Saccharomyces cerevisiae LCP5 (U3 small nucleolar ribonucleoprotein protein LCP5) [P40079]

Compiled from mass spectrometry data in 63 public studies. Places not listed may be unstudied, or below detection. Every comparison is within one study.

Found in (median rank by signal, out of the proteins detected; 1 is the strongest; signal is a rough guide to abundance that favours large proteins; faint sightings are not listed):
- cultured cells — no. 1600 of 3500 (53 studies, middle half 1300 to 1900)

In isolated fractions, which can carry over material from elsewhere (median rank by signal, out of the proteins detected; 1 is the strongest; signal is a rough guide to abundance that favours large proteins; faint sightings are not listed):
- cultured cells, chromatin — no. 550 of 4300 (2 studies, 360 to 740)
- cultured cells, 78,000 g pellet — no. 460 of 2800 (1 study)
- cultured cells, nucleus — no. 640 of 3400 (2 studies, 480 to 790)
- cultured cells, 24,000 g pellet — no. 670 of 3400 (1 study)
- cultured cells, 12,000 g pellet — no. 990 of 3600 (1 study)

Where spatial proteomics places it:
- nucleus — yeast cells

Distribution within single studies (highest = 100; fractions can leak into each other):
- fractions of cultured cells: ER membranes, Rtn1 immunoisolation 100, crude membranes 93, whole 58, carbonate-washed membranes 25
- fractions of cultured cells: 78,000 g pellet 100, 24,000 g pellet 77, 12,000 g pellet 51, 1,000 g pellet 50, down to 3,000 g pellet 31

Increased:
- 2 h recovery vs YPE growth, wild type — Saccharomyces cerevisiae cells — 1.9-fold (n=3)

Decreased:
- tunicamycin (4 h) vs untreated — wild-type Saccharomyces cerevisiae cells grown in SCD medium — 2.5-fold (n=4)
- tunicamycin (4 h) vs untreated, in rpn4 deletion cells — wild-type Saccharomyces cerevisiae cells grown in SCD medium — 1.8-fold (n=4)
- 46 °C for 10 min vs 25 °C — soluble fraction of Saccharomyces cerevisiae cultures — 2.6-fold (n=3)
- Zeocin vs untreated, in wild-type cells — chromatin fraction of alpha-factor G1-arrested Saccharomyces cerevisiae cells — 2.4-fold (n=3)
- 42 °C for 60 min vs 25 °C, Hsf1-depleted Msn2/4-deleted cells — Saccharomyces cerevisiae cells — quantified only in Mutant soluble 25C (n=3)
- Hsf1 depletion with Msn2/Msn4 deletion vs wild type, at 42 °C for 60 min — Saccharomyces cerevisiae cells — quantified only in WT soluble 42C (n=3)
- 8 mM DTT (2 h) vs untreated — whole-cell homogenate of Saccharomyces cerevisiae (strain SSY122) cells grown in SCD medium — 1.7-fold (n=3)
- 2 ug/ml tunicamycin (3 h) vs untreated — whole-cell homogenate of Saccharomyces cerevisiae (strain SSY122) cells grown in SCD medium — 1.7-fold (n=3)

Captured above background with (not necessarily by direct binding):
- eGFP-Atg8 pull-down (wild-type Ede1) vs untagged control — anti-GFP pull-downs from rapamycin-treated Saccharomyces cerevisiae cells — 2.3-fold (n=4)
- eGFP-Atg8 pull-down (Ede1 AIM mutant) vs untagged control — anti-GFP pull-downs from rapamycin-treated Saccharomyces cerevisiae cells — 3-fold (n=4)
- eIF2A-TAP pull-down vs total lysate input — Saccharomyces cerevisiae eIF2A-TAP strain with catalytic-dead Xrn1 (D206A), grown in YPGlu medium — 20-fold (n=6)
- Prp43-TAP pull-down vs untagged control pull-down — TAP pull-downs from Saccharomyces cerevisiae BY4741 cells grown in YPD — 10-fold (n=4)
- Pwp2-GFP pull-down vs GFP alone, both with empty vector — GFP-Trap pull-downs from baker's yeast cells — quantified only in Pwp2 ev (n=4)
- Utp18-GFP pull-down vs GFP alone, both with empty vector — GFP-Trap pull-downs from baker's yeast cells — quantified only in Utp18 ev (n=4)

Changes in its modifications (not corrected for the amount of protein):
- S157 and/or S162 and/or S163 phosphorylation (P40079): nitrogen starvation vs exponential growth, wild type — Saccharomyces cerevisiae wild-type cells grown in synthetic dextrose complete medium — 1.8-fold lower (n=6)
- S157 and/or S162 and/or S163 phosphorylation (P40079): starvation vs exponential growth — Saccharomyces cerevisiae BY4741 cells — 4.3-fold lower (n=2)
- S288 phosphorylation (P40079): rim15 deletion vs wild type, both treated with rapamycin for 1 h — Saccharomyces cerevisiae cells grown in synthetic dextrose complete medium — 3.4-fold lower (n=3)